**NP_001177145.1, diablo homolog, mitochondrial, Sus scrofa**

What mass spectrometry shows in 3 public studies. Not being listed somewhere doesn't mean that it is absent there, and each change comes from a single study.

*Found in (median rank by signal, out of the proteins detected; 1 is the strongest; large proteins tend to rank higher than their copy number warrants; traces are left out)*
  heart | no. 590 of 1300 (2 studies, 420 to 760)
  muscle satellite cells | no. 1400 of 2700 (1 study)
  skeletal muscle | no. 1300 of 2100 (1 study)